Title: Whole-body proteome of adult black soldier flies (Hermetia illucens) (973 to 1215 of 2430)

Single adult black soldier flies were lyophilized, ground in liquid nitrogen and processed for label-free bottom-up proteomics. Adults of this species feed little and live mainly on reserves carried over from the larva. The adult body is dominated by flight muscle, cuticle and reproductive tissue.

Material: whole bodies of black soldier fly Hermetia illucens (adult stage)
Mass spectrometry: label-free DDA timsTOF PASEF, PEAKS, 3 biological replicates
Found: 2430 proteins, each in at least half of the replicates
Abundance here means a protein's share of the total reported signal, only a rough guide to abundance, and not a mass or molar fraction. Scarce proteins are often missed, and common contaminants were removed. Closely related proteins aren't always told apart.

XP_037913843.1 (farnesol dehydrogenase-like)  5 ppm
XP_037905387.1 (laminin subunit gamma-1)  5 ppm
XP_037917610.1 (peptidyl-prolyl cis-trans isomerase Fkbp12)  5 ppm
XP_037927118.1 (uncharacterized protein LOC119661725)  5 ppm
XP_037926733.1 (nascent polypeptide-associated complex subunit alpha)  5 ppm
XP_037915690.1 (40S ribosomal protein S26)  5 ppm
XP_037910694.1 (glutathione S-transferase 1-like)  4.9 ppm
XP_037917046.1 (proteasome subunit alpha type-4)  4.8 ppm
XP_037909470.1 (sodium/potassium-transporting ATPase subunit beta-2)  4.8 ppm
XP_037911835.1 (uncharacterized protein LOC119651990 isoform X2)  4.8 ppm
XP_037911365.1 (40S ribosomal protein S21 isoform X2)  4.8 ppm
XP_037907872.1 (flightin isoform X1)  4.8 ppm
XP_037916306.1 (40S ribosomal protein S20)  4.7 ppm
XP_037906375.1 (probable cytochrome P450 6a13)  4.7 ppm
XP_037917204.1 (threonine--tRNA ligase 1 cytoplasmic isoform X4)  4.7 ppm
XP_037921083.1 (cell surface glycoprotein 1 isoform X3)  4.7 ppm
XP_037915799.1 (NPC intracellular cholesterol transporter 2 homolog a)  4.7 ppm
XP_037909484.1 (serine protease easter-like isoform X2)  4.7 ppm, seen in 2 of 3
XP_037913939.1 (dynamin isoform X5)  4.7 ppm
XP_037914847.1 (cathepsin L)  4.7 ppm
XP_037926471.1 (probable peroxisomal acyl-coenzyme A oxidase 1)  4.7 ppm
XP_037925244.1 (V-type proton ATPase subunit C isoform X5)  4.6 ppm
XP_037915582.1 (60S ribosomal protein L18a)  4.6 ppm
XP_037924450.1 (14-3-3 protein zeta isoform X1)  4.6 ppm
XP_037919243.1 (obg-like ATPase 1)  4.6 ppm
XP_037904926.1 (AFG3-like protein 2)  4.6 ppm
XP_037923336.1 (uroporphyrinogen-III synthase)  4.5 ppm
XP_037925609.1 (uncharacterized protein LOC119660821)  4.5 ppm
XP_037905661.1 (acyl-protein thioesterase 2)  4.5 ppm
XP_037925247.1 (hrp65 protein-like isoform X2)  4.5 ppm
XP_037915998.1 (muscle M-line assembly protein unc-89 isoform X2)  4.5 ppm
XP_037917729.1 (60S ribosomal protein L27)  4.5 ppm
XP_037922195.1 (uncharacterized protein LOC119658684)  4.4 ppm
XP_037923662.1 (short-chain specific acyl-CoA dehydrogenase mitochondrial)  4.4 ppm
XP_037917050.1 (heat shock protein 75 kDa mitochondrial)  4.4 ppm
XP_037922508.1 (probable NADH dehydrogenase [ubiquinone] 1 alpha subcomplex subunit 12)  4.4 ppm
XP_037920467.1 (short-chain dehydrogenase/reductase family 16C member 6)  4.4 ppm
XP_037912679.1 (neprilysin-4-like)  4.4 ppm
XP_037924645.1 (V-type proton ATPase subunit G)  4.4 ppm
XP_037905966.1 (uncharacterized protein LOC119648342)  4.3 ppm
XP_037904418.1 (alpha-soluble NSF attachment protein isoform X1)  4.3 ppm
XP_037914953.1 (26S proteasome regulatory subunit 7)  4.3 ppm
XP_037914922.1 (eukaryotic translation initiation factor 3 subunit M)  4.3 ppm
XP_037906800.1 (proteasome subunit beta type-1 isoform X2)  4.3 ppm
XP_037910740.1 (60S ribosomal protein L24)  4.2 ppm
XP_037925321.1 (plasminogen activator inhibitor 1 RNA-binding protein-like)  4.2 ppm
XP_037903891.1 (pancreatic triacylglycerol lipase-like)  4.2 ppm
XP_037923244.1 (dolichyl-diphosphooligosaccharide--protein glycosyltransferase subunit 2)  4.2 ppm
XP_037915905.1 (leukotriene A-4 hydrolase)  4.2 ppm
XP_037902944.1 (NADH dehydrogenase [ubiquinone] 1 beta subcomplex subunit 7)  4.1 ppm
XP_037914319.1 (tubulointerstitial nephritis antigen-like isoform X2)  4.1 ppm
XP_037905135.1 (defensin-like)  4.1 ppm
XP_037919305.1 (neutral alpha-glucosidase AB isoform X3)  4.1 ppm, seen in 2 of 3
XP_037908220.1 (uncharacterized protein LOC119649874 isoform X6)  4.1 ppm
XP_037927151.1 (ester hydrolase C11orf54 homolog)  4.1 ppm
XP_037925287.1 (collagen alpha-5(IV) chain)  4.1 ppm
XP_037915011.1 (hypoxia up-regulated protein 1)  4 ppm
XP_037914985.1 (cytochrome b5)  4 ppm
XP_037909440.1 (nucleoplasmin-like protein)  4 ppm
XP_037906356.1 (2-oxoglutarate dehydrogenase-like mitochondrial isoform X2)  4 ppm
XP_037920762.1 (mitochondrial-processing peptidase subunit alpha)  3.9 ppm
XP_037918372.1 (dynein light chain 1 cytoplasmic isoform X1)  3.9 ppm
XP_037915765.1 (phenoloxidase-activating factor 2-like)  3.9 ppm
XP_037907677.1 (aldo-keto reductase family 1 member B1-like)  3.9 ppm
XP_037915965.1 (apolipoprotein D-like isoform X1)  3.9 ppm
XP_037916437.1 (extracellular superoxide dismutase)  3.9 ppm
XP_037918766.1 (probable cytochrome P450 4d14)  3.9 ppm
XP_037911694.1 (ubiquitin carboxyl-terminal hydrolase isoform X2)  3.8 ppm
XP_037916257.1 (uncharacterized protein LOC119654785)  3.8 ppm
XP_037906187.1 (uncharacterized protein LOC119648493)  3.8 ppm
XP_037918138.1 (histone H1-II-like)  3.8 ppm
XP_037919181.1 (cystathionine beta-synthase-like protein)  3.8 ppm
XP_037919796.1 (protein obstructor-E)  3.8 ppm
XP_037902884.1 (holotricin-3-like)  3.7 ppm
XP_037918403.1 (uncharacterized protein LOC119656143)  3.7 ppm
XP_037912450.1 (CDGSH iron-sulfur domain-containing protein 2 homolog)  3.7 ppm
XP_037921702.1 (protein stunted isoform X2)  3.7 ppm
XP_037919221.1 (RNA-binding protein squid isoform X4)  3.7 ppm, seen in 2 of 3
XP_037909421.1 (carnitine O-palmitoyltransferase 1 liver isoform isoform X2)  3.7 ppm
XP_037925975.1 (hexokinase HKDC1-like)  3.7 ppm
XP_037918878.1 (60S ribosomal protein L35)  3.6 ppm
XP_037904340.1 (probable phospholipid hydroperoxide glutathione peroxidase isoform X4)  3.6 ppm
XP_037914700.1 (uncharacterized protein LOC119653773)  3.6 ppm
XP_037918291.1 (alpha-actinin sarcomeric isoform X2)  3.6 ppm
XP_037924938.1 (myogenesis-regulating glycosidase-like)  3.6 ppm
XP_037904703.1 (uncharacterized protein LOC119647691)  3.6 ppm
XP_037923061.1 (general vesicular transport factor p115)  3.6 ppm
XP_037920052.1 (26S proteasome regulatory subunit 10B)  3.5 ppm
XP_037920777.1 (glyoxalase domain-containing protein 4)  3.5 ppm
XP_037915237.1 (NADH dehydrogenase [ubiquinone] 1 beta subcomplex subunit 11 mitochondrial)  3.5 ppm
XP_037924946.1 (tripeptidyl-peptidase 2)  3.5 ppm
XP_037926001.1 (N-alpha-acetyltransferase 15 NatA auxiliary subunit)  3.5 ppm
XP_037902469.1 (uncharacterized protein LOC119646165)  3.5 ppm
XP_037926565.1 (23 kDa integral membrane protein-like)  3.5 ppm
XP_037922151.1 (maternal protein exuperantia)  3.4 ppm
XP_037904983.1 (protein LSM14 homolog A isoform X4)  3.4 ppm
XP_037910700.1 (tubulin alpha-1A chain)  3.4 ppm
XP_037918400.1 (peroxisomal biogenesis factor 19)  3.4 ppm
XP_037925471.1 (eukaryotic translation initiation factor 4 gamma 3 isoform X2)  3.4 ppm
XP_037910590.1 (probable 26S proteasome non-ATPase regulatory subunit 3)  3.4 ppm
XP_037903887.1 (lipase member H-A-like isoform X2)  3.4 ppm, seen in 2 of 3
XP_037920739.1 (tyrosine-protein phosphatase non-receptor type 23)  3.4 ppm
XP_037919608.1 (protein obstructor-E)  3.4 ppm
XP_037926208.1 (uncharacterized protein LOC119661088)  3.3 ppm
XP_037923583.1 (T-complex protein 1 subunit eta)  3.3 ppm
XP_037908275.1 (proteasome subunit beta type-4)  3.3 ppm
XP_037905294.1 (uncharacterized oxidoreductase YjmC)  3.3 ppm
XP_037918388.1 (60S ribosomal protein L34-like)  3.3 ppm
XP_037903079.1 (uncharacterized protein LOC119646638)  3.3 ppm
XP_037927158.1 (uncharacterized protein LOC119661760)  3.3 ppm
XP_037925847.1 (26S proteasome non-ATPase regulatory subunit 12)  3.2 ppm
XP_037921207.1 (troponin C-like)  3.2 ppm
XP_037906614.1 (SET domain-containing protein SmydA-8)  3.2 ppm
XP_037903042.1 (3-hydroxyacyl-CoA dehydrogenase type-2)  3.2 ppm
XP_037921949.1 (protein eyes shut)  3.2 ppm
XP_037926749.1 (lambda-crystallin homolog)  3.2 ppm
XP_037915382.1 (importin subunit alpha-3)  3.2 ppm
XP_037917978.1 (delta-like protein 4 isoform X2)  3.2 ppm
XP_037915846.1 (ras-related protein Rab-2A)  3.2 ppm
XP_037926322.1 (dihydrolipoyllysine-residue acetyltransferase component of pyruvate dehydrogenase complex mitochondrial isoform X1)  3.2 ppm
XP_037913419.1 (dynamin-1-like protein isoform X2)  3.2 ppm
XP_037924098.1 (retinal dehydrogenase 2-like)  3.2 ppm
XP_037923407.1 (serine protease inhibitor 88Ea-like isoform X2)  3.2 ppm
XP_037913530.1 (alpha-tocopherol transfer protein)  3.2 ppm
XP_037921223.1 (alcohol dehydrogenase class-3-like partial)  3.1 ppm
XP_037905674.1 (inositol monophosphatase 1)  3.1 ppm
XP_037909869.1 (26S proteasome regulatory subunit 4)  3.1 ppm
XP_037925203.1 (eukaryotic translation initiation factor 2 subunit 3)  3.1 ppm
XP_037918204.1 (calpain-A isoform X5)  3.1 ppm
XP_037920761.1 (very-long-chain 3-oxoacyl-CoA reductase)  3.1 ppm
XP_037925462.1 (ubiquitin-conjugating enzyme E2 N)  3.1 ppm
XP_037924314.1 (aldehyde dehydrogenase X mitochondrial-like)  3.1 ppm
XP_037921171.1 (pupal cuticle protein Edg-78E)  3.1 ppm
XP_037927086.1 (myosin-2 essential light chain isoform X2)  3 ppm
XP_037906606.1 (lon protease homolog mitochondrial isoform X2)  3 ppm
XP_037915296.1 (60S ribosomal protein L11 isoform X2)  3 ppm, seen in 2 of 3
XP_037916517.1 (farnesol dehydrogenase-like)  3 ppm
XP_037914109.1 (clustered mitochondria protein homolog)  3 ppm
XP_037922796.1 (myelin expression factor 2)  3 ppm
XP_037921991.1 (chaoptin isoform X4)  3 ppm
XP_037917298.1 (cytochrome b-c1 complex subunit 9)  3 ppm
XP_037924053.1 (UMP-CMP kinase)  3 ppm
XP_037924573.1 (proteasome subunit alpha type-2)  2.9 ppm
XP_037921085.1 (uncharacterized protein CG45076 isoform X1)  2.9 ppm
XP_037916157.1 (UDP-glucose 4-epimerase)  2.9 ppm
XP_037917578.1 (enoyl-[acyl-carrier-protein] reductase mitochondrial)  2.9 ppm
XP_037908599.1 (UDP-glucose:glycoprotein glucosyltransferase)  2.9 ppm
XP_037910289.1 (lysosomal alpha-mannosidase isoform X3)  2.9 ppm
XP_037906478.1 (histidine triad nucleotide-binding protein 1)  2.9 ppm
XP_037920635.1 (V-type proton ATPase subunit d 1)  2.9 ppm
XP_037909254.1 (long-chain-fatty-acid--CoA ligase 6 isoform X2)  2.9 ppm
XP_037910745.1 (ras-related protein Rab-11A)  2.9 ppm
XP_037921193.1 (circumsporozoite protein)  2.9 ppm
XP_037904353.1 (TOM1-like protein 2 isoform X2)  2.9 ppm
XP_037922768.1 (gelsolin isoform X3)  2.8 ppm, seen in 2 of 3
XP_037920889.1 (short-chain-enoyl-CoA hydratase-like)  2.8 ppm
XP_037920221.1 (epimerase family protein SDR39U1)  2.8 ppm
XP_037915733.1 (calumenin-B isoform X2)  2.8 ppm
XP_037910939.1 (lysosomal alpha-mannosidase-like)  2.8 ppm
XP_037918678.1 (heterogeneous nuclear ribonucleoprotein A1-like)  2.8 ppm
XP_037902642.1 (probable chitinase 10)  2.8 ppm
XP_037920032.1 (trimeric intracellular cation channel type 1B.1)  2.8 ppm
XP_037918330.1 (general odorant-binding protein 99a-like)  2.8 ppm
XP_037908710.1 (cAMP-dependent protein kinase type I regulatory subunit isoform X3)  2.8 ppm
XP_037914331.1 (probable peroxisomal acyl-coenzyme A oxidase 1)  2.8 ppm
XP_037906592.1 (guanine nucleotide-binding protein subunit beta-2)  2.8 ppm
XP_037921733.1 (dolichyl-diphosphooligosaccharide--protein glycosyltransferase 48 kDa subunit)  2.8 ppm
XP_037903459.1 (glycogenin-1 isoform X4)  2.8 ppm
XP_037913438.1 (farnesol dehydrogenase)  2.7 ppm
XP_037926160.1 (isoleucine--tRNA ligase cytoplasmic)  2.7 ppm
XP_037904247.1 (RNA-binding protein lark)  2.7 ppm
XP_037908318.1 (acetyl-CoA acetyltransferase cytosolic)  2.7 ppm
XP_037917255.1 (ubiquitin carboxyl-terminal hydrolase 5)  2.7 ppm
XP_037921187.1 (28S ribosomal protein S29 mitochondrial)  2.7 ppm
XP_037902878.1 (prostaglandin reductase 1-like)  2.7 ppm
XP_037910086.1 (uncharacterized protein DDB_G0271670 isoform X1)  2.7 ppm
XP_037910882.1 (cytochrome c oxidase subunit 6C)  2.7 ppm
XP_037902902.1 (ras-like GTP-binding protein Rho1 isoform X2)  2.7 ppm
XP_037903221.1 (proteasome subunit alpha type-5)  2.7 ppm
XP_037904712.1 (arginine kinase isoform X4)  2.7 ppm
XP_037907246.1 (isovaleryl-CoA dehydrogenase mitochondrial)  2.6 ppm
XP_037925072.1 (serine/threonine-protein phosphatase alpha-2 isoform isoform X2)  2.6 ppm
XP_037914308.1 (26S proteasome non-ATPase regulatory subunit 8)  2.6 ppm
XP_037919325.1 (annexin B11 isoform X2)  2.6 ppm
XP_037902858.1 ('S-methyl-5''-thioadenosine phosphorylase)  2.6 ppm
XP_037913768.1 (ferrochelatase mitochondrial)  2.6 ppm
XP_037920931.1 (probable alpha-aspartyl dipeptidase isoform X2)  2.6 ppm
XP_037923995.1 (cuticle protein 16.8)  2.6 ppm
XP_037920113.1 (peroxisomal multifunctional enzyme type 2)  2.6 ppm
XP_037911135.1 (uncharacterized protein LOC119651572)  2.6 ppm
XP_037916505.1 (cytochrome b-c1 complex subunit 10-like)  2.6 ppm
XP_037909663.1 (sideroflexin-1-3)  2.6 ppm
XP_037909350.1 (zinc carboxypeptidase)  2.6 ppm
XP_037913887.1 (probable methylmalonate-semialdehyde dehydrogenase [acylating] mitochondrial)  2.6 ppm
XP_037922934.1 (proteasome subunit beta type-6)  2.5 ppm
XP_037907129.1 (proteasome subunit beta type-7)  2.5 ppm
XP_037908773.1 (collagen alpha-1(I) chain-like isoform X2)  2.5 ppm
XP_037907627.1 (tyrosine--tRNA ligase cytoplasmic)  2.5 ppm
XP_037911533.1 (eukaryotic translation initiation factor 3 subunit D)  2.5 ppm
XP_037922088.1 (oligopeptidase A)  2.5 ppm
XP_037912809.1 (phosphoribosylformylglycinamidine synthase)  2.5 ppm
XP_037904344.1 (eukaryotic translation initiation factor 3 subunit L)  2.5 ppm
XP_037917477.1 (eukaryotic translation initiation factor 2 subunit 1)  2.5 ppm
XP_037922300.1 (extended synaptotagmin-2 isoform X2)  2.4 ppm
XP_037908041.1 (serine protease inhibitor 27A)  2.4 ppm
XP_037917830.1 (uncharacterized protein LOC119655803)  2.4 ppm
XP_037926739.1 (cytochrome P450 6a2-like)  2.4 ppm
XP_037903311.1 (L-xylulose reductase-like)  2.4 ppm
XP_037919828.1 (coactosin-like protein)  2.4 ppm
XP_037923177.1 (xylulose kinase)  2.4 ppm
XP_037920913.1 (uncharacterized protein LOC119657858)  2.4 ppm
XP_037902618.1 (60S ribosomal protein L44)  2.4 ppm
XP_037907728.1 (larval cuticle protein A3A-like)  2.4 ppm
XP_037903318.1 (pyrroline-5-carboxylate reductase 2 isoform X1)  2.4 ppm
XP_037921134.1 (mitochondrial amidoxime-reducing component 1-like)  2.3 ppm
XP_037922970.1 (proteasome subunit beta type-3)  2.3 ppm
XP_037910625.1 ((11Z)-hexadec-11-enoyl-CoA conjugase)  2.3 ppm
XP_037923259.1 (actin-related protein 1)  2.3 ppm
XP_037922858.1 (uncharacterized protein LOC119659035)  2.3 ppm
XP_037902892.1 (60S ribosomal protein L38)  2.3 ppm
XP_037919712.1 (vitellogenin-1-like)  2.3 ppm
XP_037910253.1 (GTP:AMP phosphotransferase AK3 mitochondrial)  2.3 ppm
XP_037921615.1 (pupal cuticle protein Edg-78E-like)  2.3 ppm
XP_037921227.1 (complex I assembly factor ACAD9 mitochondrial)  2.3 ppm
XP_037923383.1 (mitochondrial pyruvate carrier 2-like isoform X1)  2.3 ppm
XP_037913015.1 (serine/threonine-protein kinase OSR1)  2.3 ppm
XP_037906801.1 (ATP-binding cassette sub-family G member 4)  2.3 ppm
XP_037917437.1 (mitochondrial import inner membrane translocase subunit TIM50-C-like)  2.3 ppm
XP_037918770.1 (probable cytochrome P450 4d14)  2.3 ppm
XP_037920599.1 (tropomodulin isoform X4)  2.2 ppm, seen in 2 of 3
XP_037922949.1 (sorbitol dehydrogenase-like)  2.2 ppm
XP_037916134.1 (lysozyme-like)  2.2 ppm
XP_037906982.1 ('rRNA 2''-O-methyltransferase fibrillarin)  2.2 ppm
XP_037925296.1 (ubiquitin carboxyl-terminal hydrolase 7)  2.2 ppm
XP_037906450.1 (turripeptide Pal9.2-like)  2.2 ppm
XP_037926974.1 (fatty acyl-CoA reductase 1-like)  2.2 ppm
XP_037905302.1 (eukaryotic peptide chain release factor subunit 1)  2.2 ppm
XP_037919551.1 (histone H3.3A)  2.2 ppm
XP_037922868.1 (uncharacterized protein LOC119659040)  2.2 ppm
XP_037905498.1 (ankyrin-3)  2.2 ppm
XP_037920472.1 (leucine--tRNA ligase cytoplasmic)  2.2 ppm
XP_037903279.1 (phosrestin-2-like)  2.2 ppm
XP_037919633.1 (ras-related protein rab7)  2.2 ppm